## Phldb3 – Pleckstrin homology-like domain, family B, member 3 in Mus musculus

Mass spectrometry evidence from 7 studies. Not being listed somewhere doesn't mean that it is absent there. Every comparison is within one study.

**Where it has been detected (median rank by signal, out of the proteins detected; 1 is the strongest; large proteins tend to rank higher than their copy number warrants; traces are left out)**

* mast cells: rank 2500 of 6600 (1 study)
* CD8+ T cells: rank 3800 of 7700 (1 study)
* B16 cells: rank 3700 of 5600 (1 study)
* C2C12 cells: rank 4800 of 7200 (1 study)

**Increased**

* Lrrc58 siRNA B vs scramble siRNA [primary hepatocytes isolated from mouse liver, cultured]: 1.3x (n=5)

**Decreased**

* Myc knockout vs control [splenic follicular B cells from mice, sorted and activated in culture with anti-IgM and IL-4 for 24 h]: 1.7x (n=3)

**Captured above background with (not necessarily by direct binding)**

* Avi-PLEKHS1 pull-down vs untagged control pull-down, Pten wild type [streptavidin pull-downs from prostate of mice]: 2.4x (n=2)